Title: Cricetulus griseus I79_012527 Isoleucyl-tRNA synthetase, cytoplasmic

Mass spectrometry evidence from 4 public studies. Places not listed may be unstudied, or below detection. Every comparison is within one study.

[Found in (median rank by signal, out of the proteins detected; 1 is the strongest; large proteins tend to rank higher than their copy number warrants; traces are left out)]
- V79 cells | #260 of 2200 (1 study)
- CHO cells | #290 of 1100 (1 study)
- CHO-K1 cells | #380 of 910 (1 study)

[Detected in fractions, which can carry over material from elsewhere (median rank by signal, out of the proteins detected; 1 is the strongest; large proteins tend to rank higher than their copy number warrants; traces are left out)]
- CHO cells, subcellular fractions pooled | #620 of 4600 (1 study)

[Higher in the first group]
- day 7 vs day 3 of fed-batch cultivation, in CHO-K1 cells from 2 L bioreactor fed-batch cultivations: 1.7-fold (n=3)